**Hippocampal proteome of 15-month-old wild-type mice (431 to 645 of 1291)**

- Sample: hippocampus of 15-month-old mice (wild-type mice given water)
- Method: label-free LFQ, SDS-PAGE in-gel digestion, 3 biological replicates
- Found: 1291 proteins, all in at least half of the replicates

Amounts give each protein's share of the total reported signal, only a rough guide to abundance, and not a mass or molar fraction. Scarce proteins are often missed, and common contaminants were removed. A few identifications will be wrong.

Actin-related protein 2/3 complex subunit 5 (Arpc5) [Q9CPW4]: 240 ppm; Histone H1.0 (H1-0) [P10922]: 240 ppm; Matrin-3 (Matr3) [Q8K310]: 240 ppm; Electron transfer flavoprotein subunit beta (Etfb) [Q9DCW4]: 230 ppm; Coronin-1A (Coro1a) [O89053]: 230 ppm; NADH dehydrogenase [ubiquinone] flavoprotein 2, mitochondrial (Ndufv2) [Q9D6J6]: 230 ppm; Sepiapterin reductase (Spr) [Q64105]: 230 ppm; LIM zinc-binding domain-containing Nebulette (Nebl) [Q9DC07]: 230 ppm; Succinate-semialdehyde dehydrogenase, mitochondrial (Aldh5a1) [Q8BWF0]: 230 ppm; Growth factor receptor-bound protein 2 (Grb2) [Q60631]: 230 ppm; Small ribosomal subunit protein eS4 (Rps4x) [P62702]: 230 ppm.
Cell adhesion molecule 3 (Cadm3) [Q99N28]: 230 ppm; Small ribosomal subunit protein RACK1 (Rack1) [P68040]: 220 ppm; 10 kDa heat shock protein, mitochondrial (Hspe1) [Q64433]: 220 ppm; Small ribosomal subunit protein eS10 (Rps10) [P63325]: 220 ppm; Cytochrome b-c1 complex subunit 7 (Uqcrb) [Q9D855]: 220 ppm; Casein kinase II subunit alpha (Csnk2a1) [Q60737]: 220 ppm; Peptidyl-prolyl cis-trans isomerase B (Ppib) [P24369]: 220 ppm; AP2-associated protein kinase 1 (Aak1) [Q3UHJ0]: 220 ppm; Calcium-transporting ATPase (Atp2b3) [Q8C048]: 220 ppm; Calreticulin (Calr) [P14211]: 220 ppm; Synaptogyrin-1 (Syngr1) [O55100]: 210 ppm.
Intercellular adhesion molecule 5 (Icam5) [Q60625]: 210 ppm; Diphosphoinositol polyphosphate phosphohydrolase 1 (Nudt3) [Q9JI46]: 210 ppm; NADH dehydrogenase [ubiquinone] iron-sulfur protein 7, mitochondrial (Ndufs7) [Q9DC70]: 210 ppm; Heterogeneous nuclear ribonucleoprotein U (Hnrnpu) [Q8VEK3]: 210 ppm; Auxilin (Dnajc6) [Q80TZ3]: 210 ppm; NADH dehydrogenase [ubiquinone] 1 subunit C2 (Ndufc2) [Q9CQ54]: 210 ppm; Membrane-associated progesterone receptor component 1 (Pgrmc1) [O55022]: 210 ppm; T-complex protein 1 subunit theta (Cct8) [P42932]: 210 ppm; Glutamate receptor (Gria1) [Q7TNB5]: 210 ppm; NADH dehydrogenase [ubiquinone] 1 alpha subcomplex subunit 2 (Ndufa2) [Q9CQ75]: 210 ppm; Eukaryotic initiation factor 4A-II (Eif4a2) [P10630]: 200 ppm.
Adenosine 5'-monophosphoramidase HINT1 (Hint1) [P70349]: 200 ppm; Myosin light polypeptide 6 (Myl6) [Q60605]: 200 ppm; Small ribosomal subunit protein uS2 (Rpsa) [P14206]: 200 ppm; NADH dehydrogenase [ubiquinone] 1 alpha subcomplex subunit 7 (Ndufa7) [Q9Z1P6]: 200 ppm; Phospholipid-transporting ATPase IA (Atp8a1) [P70704]: 200 ppm; Methylglutaconyl-CoA hydratase, mitochondrial (Auh) [Q9JLZ3]: 200 ppm; Major prion protein (Prnp) [P04925]: 190 ppm; Tyrosine-protein phosphatase non-receptor type substrate 1 (Sirpa) [P97797]: 190 ppm; Protein disulfide-isomerase A3 (Pdia3) [P27773]: 190 ppm; Fatty acid-binding protein 5 (Fabp5) [Q05816]: 190 ppm; Proteasome subunit alpha type-5 (Psma5) [Q9Z2U1]: 190 ppm.
Septin-6 (Septin6) [Q9R1T4]: 190 ppm; Heat shock 70 kDa protein 4L (Hspa4l) [P48722]: 190 ppm; T-complex protein 1 subunit beta (Cct2) [P80314]: 190 ppm; Immunoglobulin superfamily member 8 (Igsf8) [Q8R366]: 190 ppm; Secretory carrier-associated membrane protein 1 (Scamp1) [Q8K021]: 190 ppm; Obg-like ATPase 1 (Ola1) [Q9CZ30]: 190 ppm; Vacuolar protein sorting-associated protein 35 (Vps35) [Q9EQH3]: 190 ppm; Small ribosomal subunit protein eS19 (Rps19) [Q9CZX8]: 190 ppm; Actin-binding protein WASF1 (Wasf1) [Q8R5H6]: 190 ppm; Microtubule-associated protein (Map4) [E9PZ43]: 180 ppm; Endoplasmin (Hsp90b1) [P08113]: 180 ppm.
Protein-tyrosine kinase 2-beta (Ptk2b) [Q9QVP9]: 180 ppm; Peptidyl-prolyl cis-trans isomerase D (Ppid) [Q9CR16]: 180 ppm; Small ribosomal subunit protein eS8 (Rps8) [P62242]: 180 ppm; Neuronal cell adhesion molecule (Nrcam) [Q810U4]: 180 ppm; 2-iminobutanoate/2-iminopropanoate deaminase (Rida) [P52760]: 180 ppm; Adaptin ear-binding coat-associated protein 1 (Necap1) [Q9CR95]: 180 ppm; Protein phosphatase 1 regulatory subunit 7 (Ppp1r7) [Q3UM45]: 180 ppm; Hydroxyacylglutathione hydrolase, mitochondrial (Hagh) [Q99KB8]: 180 ppm; Glycerol-3-phosphate dehydrogenase 1-like protein (Gpd1l) [Q3ULJ0]: 170 ppm; Heterogeneous nuclear ribonucleoprotein A0 (Hnrnpa0) [Q9CX86]: 170 ppm; Homer protein homolog 1 (Homer1) [Q9Z2Y3]: 170 ppm.
Elongation factor 1-gamma (Eef1g) [Q9D8N0]: 170 ppm; Myeloid leukemia factor 2 (Mlf2) [Q99KX1]: 170 ppm; Dihydropyrimidinase-related protein 4 (Dpysl4) [O35098]: 170 ppm; Small ribosomal subunit protein uS9 (Rps16) [P14131]: 170 ppm; Stress-70 protein, mitochondrial (Hspa9) [P38647]: 170 ppm; Platelet-activating factor acetylhydrolase IB subunit alpha2 (Pafah1b2) [Q61206]: 170 ppm; Thiosulfate sulfurtransferase (Tst) [P52196]: 170 ppm; Dynactin subunit 1 (Dctn1) [O08788]: 170 ppm; MICOS complex subunit Mic19 (Chchd3) [Q9CRB9]: 170 ppm; Prostaglandin E synthase 3 (Ptges3) [Q9R0Q7]: 170 ppm; Claudin-11 (Cldn11) [Q60771]: 170 ppm.
Calnexin (Canx) [P35564]: 170 ppm; Small ribosomal subunit protein uS13 (Rps18) [P62270]: 170 ppm; Large ribosomal subunit protein eL8 (Rpl7a) [P12970]: 170 ppm; NAD(P)H-hydrate epimerase (Naxe) [Q8K4Z3]: 160 ppm; Heat shock protein 105 kDa (Hsph1) [Q61699]: 160 ppm; Large ribosomal subunit protein uL11 (Rpl12) [P35979]: 160 ppm; Ankyrin repeat and sterile alpha motif domain-containing protein 1B (Anks1b) [S4R1Q0]: 160 ppm; Small ribosomal subunit protein eS7 (Rps7) [P62082]: 160 ppm; Catenin beta-1 (Ctnnb1) [Q02248]: 160 ppm; T-complex protein 1 subunit gamma (Cct3) [P80318]: 160 ppm; Small ribosomal subunit protein eS12 (Rps12) [P63323]: 160 ppm.
Proteasome subunit beta type-6 (Psmb6) [Q60692]: 160 ppm; Disks large homolog 2 (Dlg2) [Q91XM9]: 160 ppm; Large ribosomal subunit protein eL29 (Rpl29) [P47915]: 160 ppm; Proteasome subunit beta type-2 (Psmb2) [Q9R1P3]: 160 ppm; Sodium/calcium exchanger 1 (Slc8a1) [P70414]: 160 ppm; Cathepsin B (Ctsb) [P10605]: 150 ppm; Dual specificity protein phosphatase 3 (Dusp3) [Q9D7X3]: 150 ppm; Vesicle-associated membrane protein-associated protein B (Vapb) [Q9QY76]: 150 ppm; Small ribosomal subunit protein uS17 (Rps11) [P62281]: 150 ppm; Phosphoserine aminotransferase (Psat1) [Q99K85]: 150 ppm; SRC kinase signaling inhibitor 1 (Srcin1) [B1AQX6]: 150 ppm.
Parathymosin (Ptms) [Q9D0J8]: 150 ppm; Microtubule-associated protein RP/EB family member 2 (Mapre2) [Q8R001]: 150 ppm; cAMP-dependent protein kinase catalytic subunit alpha (Prkaca) [P05132]: 150 ppm; Calretinin (Calb2) [Q08331]: 150 ppm; Importin subunit beta-1 (Kpnb1) [P70168]: 150 ppm; Neurofilament heavy polypeptide (Nefh) [P19246]: 150 ppm; Vesicular integral-membrane protein VIP36 (Lman2) [Q9DBH5]: 150 ppm; Src substrate cortactin (Cttn) [Q60598]: 150 ppm; Serine hydrolase BPHL (Bphl) [Q8R164]: 150 ppm; Alpha-crystallin B chain (Cryab) [P23927]: 150 ppm; Large ribosomal subunit protein uL10 (Rplp0) [P14869]: 150 ppm.
Stress-induced-phosphoprotein 1 (Stip1) [Q60864]: 150 ppm; T-complex protein 1 subunit eta (Cct7) [P80313]: 140 ppm; Guanine nucleotide-binding protein subunit alpha-11 (Gna11) [P21278]: 140 ppm; NADH dehydrogenase [ubiquinone] 1 beta subcomplex subunit 8, mitochondrial (Ndufb8) [Q9D6J5]: 140 ppm; Neurobeachin (Nbea) [Q9EPN1]: 140 ppm; Annexin A6 (Anxa6) [P14824]: 140 ppm; MICOS complex subunit Mic26 (Apoo) [Q9DCZ4]: 140 ppm; Splicing factor, proline- and glutamine-rich (Sfpq) [Q8VIJ6]: 140 ppm; Eukaryotic translation initiation factor 4H (Eif4h) [Q9WUK2]: 140 ppm; Monoglyceride lipase (Mgll) [O35678]: 140 ppm; A-type potassium channel modulatory protein DPP6 (Dpp6) [Q9Z218]: 140 ppm.
Heterogeneous nuclear ribonucleoproteins C1/C2 (Hnrnpc) [Q9Z204]: 140 ppm; Aldose reductase-related protein 2 (Akr1b8) [P45377]: 140 ppm; Isocitrate dehydrogenase [NADP], mitochondrial (Idh2) [P54071]: 140 ppm; RNA binding motif protein, X-linked-like-1 (Rbmxl1/Rbmx) [Q91VM5]: 140 ppm; Prolow-density lipoprotein receptor-related protein 1 (Lrp1) [Q91ZX7]: 140 ppm; Cytochrome c oxidase subunit 7A2, mitochondrial (Cox7a2) [P48771]: 140 ppm; T-complex protein 1 subunit epsilon (Cct5) [P80316]: 140 ppm; Neurocalcin-delta (Ncald) [Q91X97]: 140 ppm; Proteasome subunit beta type-4 (Psmb4) [P99026]: 140 ppm; NADH dehydrogenase [ubiquinone] iron-sulfur protein 8, mitochondrial (Ndufs8) [Q8K3J1]: 140 ppm; Glucose 1,6-bisphosphate synthase (Pgm2l1) [Q8CAA7]: 140 ppm.
Guanine nucleotide-binding protein subunit beta-5 (Gnb5) [P62881]: 140 ppm; Protein SGT1 homolog (Sugt1) [Q9CX34]: 140 ppm; Small ribosomal subunit protein uS5 (Rps2) [P25444]: 140 ppm; Sodium- and chloride-dependent GABA transporter 3 (Slc6a11) [P31650]: 140 ppm; Coronin-1C (Coro1c) [Q9WUM4]: 140 ppm; LIM and SH3 domain protein 1 (Lasp1) [Q61792]: 140 ppm; Small ribosomal subunit protein uS4 (Rps9) [Q6ZWN5]: 140 ppm; Protein piccolo (Pclo) [Q9QYX7]: 140 ppm; CD81 antigen (Cd81) [P35762]: 140 ppm; ATP synthase F(0) complex subunit k, mitochondrial (Atp5mk) [Q78IK2]: 130 ppm; Limbic system-associated membrane protein (Lsamp) [Q8BLK3]: 130 ppm.
T-complex protein 1 subunit alpha (Tcp1) [P11983]: 130 ppm; Voltage-dependent calcium channel gamma-8 subunit (Cacng8) [Q8VHW2]: 130 ppm; Large ribosomal subunit protein uL24 (Rpl26) [P61255]: 130 ppm; Glyoxylate reductase/hydroxypyruvate reductase (Grhpr) [Q91Z53]: 130 ppm; Proteasome subunit alpha type-3 (Psma3) [O70435]: 130 ppm; Poly(rC)-binding protein 2 (Pcbp2) [Q61990]: 130 ppm; Small ribosomal subunit protein eS25 (Rps25) [P62852]: 130 ppm; Protein phosphatase 1E (Ppm1e) [Q80TL0]: 130 ppm; Cathepsin D (Ctsd) [Q3U7I9]: 130 ppm; Acyl-protein thioesterase 2 (Lypla2) [Q9WTL7]: 130 ppm; Thioredoxin (Txn) [P10639]: 130 ppm.
Large ribosomal subunit protein eL32 (Rpl32) [P62911]: 130 ppm; Dynamin-like GTPase OPA1, mitochondrial (Opa1) [P58281]: 130 ppm; D-3-phosphoglycerate dehydrogenase (Phgdh) [Q61753]: 130 ppm; Large ribosomal subunit protein uL5 (Rpl11) [Q9CXW4]: 130 ppm; Alpha-aminoadipic semialdehyde dehydrogenase (Aldh7a1) [Q9DBF1]: 130 ppm; NADH dehydrogenase [ubiquinone] iron-sulfur protein 4, mitochondrial (Ndufs4) [Q9CXZ1]: 130 ppm; Trifunctional enzyme subunit alpha, mitochondrial (Hadha) [Q8BMS1]: 130 ppm; Translationally-controlled tumor protein (Tpt1) [P63028]: 130 ppm; Glutamate receptor ionotropic, NMDA 1 (Grin1) [P35438]: 120 ppm; UMP-CMP kinase (Cmpk1) [Q9DBP5]: 120 ppm; Catenin alpha-2 (Ctnna2) [Q61301]: 120 ppm.
Mammalian ependymin-related protein 1 (Epdr1) [Q99M71]: 120 ppm; NADH dehydrogenase [ubiquinone] 1 beta subcomplex subunit 5, mitochondrial (Ndufb5) [Q9CQH3]: 120 ppm; 3'(2'),5'-bisphosphate nucleotidase 1 (Bpnt1) [Q9Z0S1]: 120 ppm; Inorganic pyrophosphatase 2, mitochondrial (Ppa2) [Q91VM9]: 120 ppm; Oligodendrocyte-myelin glycoprotein (Omg) [Q63912]: 120 ppm; 3-hydroxyacyl-CoA dehydrogenase type-2 (Hsd17b10) [O08756]: 120 ppm; Guanine nucleotide-binding protein G(I)/G(S)/G(O) subunit gamma-12 (Gng12) [Q9DAS9]: 120 ppm; Lymphocyte antigen 6H (Ly6h) [Q9WUC3]: 120 ppm; Ryanodine receptor 2 (Ryr2) [E9Q401]: 120 ppm; PH and SEC7 domain-containing protein 3 (Psd3) [Q2PFD7]: 120 ppm; Septin-8 (Septin8) [Q8CHH9]: 120 ppm.
Haloacid dehalogenase-like hydrolase domain-containing protein 2 (Hdhd2) [Q3UGR5]: 120 ppm; GTPase KRas (Kras) [P32883]: 120 ppm; ATP-citrate synthase (Acly) [Q91V92]: 120 ppm; T-complex protein 1 subunit zeta (Cct6a) [P80317]: 120 ppm; Ras-related protein Rab-1B (Rab1b) [Q9D1G1]: 120 ppm; Protein FAM162A (Fam162a) [Q9D6U8]: 120 ppm; PHD finger protein 24 (Phf24) [Q80TL4]: 120 ppm; Calcium/calmodulin-dependent protein kinase type 1D (Camk1d) [Q8BW96]: 120 ppm; Serine/arginine-rich splicing factor 7 (Srsf7) [Q8BL97]: 120 ppm; Septin-11 (Septin11) [Q8C1B7]: 120 ppm; Small ribosomal subunit protein eS26 (Rps26) [P62855]: 110 ppm.
Cyclin-dependent kinase 5 (Cdk5) [P49615]: 110 ppm; NEDD8-conjugating enzyme Ubc12 (Ube2m) [P61082]: 110 ppm; Aquaporin-4 (Aqp4) [P55088]: 110 ppm; Large ribosomal subunit protein eL15 (Rpl15) [Q9CZM2]: 110 ppm; Histone H1.4 (H1-4) [P43274]: 110 ppm; Proteasome subunit beta type-1 (Psmb1) [O09061]: 110 ppm; Ran-specific GTPase-activating protein (Ranbp1) [P34022]: 110 ppm; Serine/threonine-protein phosphatase PP1-beta catalytic subunit (Ppp1cb) [P62141]: 110 ppm; ADP-ribosylation factor 5 (Arf5) [P84084]: 110 ppm; Transcriptional regulator protein Pur-beta (Purb) [O35295]: 110 ppm; Oxaloacetate tautomerase Fahd2a, mitochondrial (Fahd2a) [Q3TC72]: 110 ppm.
Isoaspartyl peptidase/L-asparaginase (Asrgl1) [Q8C0M9]: 110 ppm; Receptor expression-enhancing protein (Reep5) [Q9CQG4]: 110 ppm; Guanine nucleotide-binding protein G(z) subunit alpha (Gnaz) [O70443]: 110 ppm; Phosphoribosyl pyrophosphate synthase-associated protein 2 (Prpsap2) [Q8R574]: 110 ppm; ATP-dependent RNA helicase A (Dhx9) [O70133]: 110 ppm; Calbindin (Calb1) [P12658]: 110 ppm; Ubiquitin carboxyl-terminal hydrolase 9X (Usp9x) [P70398]: 110 ppm; Neurogranin (Nrgn) [P60761]: 110 ppm; Methylmalonate-semialdehyde/malonate-semialdehyde dehydrogenase [acylating], mitochondrial (Aldh6a1) [Q9EQ20]: 110 ppm; Leucine-rich glioma-inactivated protein 1 (Lgi1) [Q9JIA1]: 110 ppm; Small ribosomal subunit protein uS15 (Rps13) [P62301]: 110 ppm.
3-ketoacyl-CoA thiolase, mitochondrial (Acaa2) [Q8BWT1]: 110 ppm; BTB/POZ domain-containing protein KCTD12 (Kctd12) [Q6WVG3]: 110 ppm; ADP-ribosylation factor-like protein 8A (Arl8a) [Q8VEH3]: 110 ppm; GTP:AMP phosphotransferase AK3, mitochondrial (Ak3) [Q9WTP7]: 110 ppm; NADH dehydrogenase [ubiquinone] 1 beta subcomplex subunit 7 (Ndufb7) [Q9CR61]: 110 ppm; GTP-binding protein Di-Ras2 (Diras2) [Q5PR73]: 110 ppm.